# At3g23325, Uncharacterized protein At3g23325 in Arabidopsis thaliana [Q9LW64]

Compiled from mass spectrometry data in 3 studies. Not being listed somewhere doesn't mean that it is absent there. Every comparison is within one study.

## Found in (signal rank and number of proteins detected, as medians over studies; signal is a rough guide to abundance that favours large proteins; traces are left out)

- embryo  rank 940 of 1900 (1 study)
- seedling  rank 3500 of 5000 (1 study)

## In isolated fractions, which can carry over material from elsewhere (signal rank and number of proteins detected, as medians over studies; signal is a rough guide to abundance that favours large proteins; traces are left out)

- cell suspension culture, soluble fraction  rank 1200 of 6000 (1 study)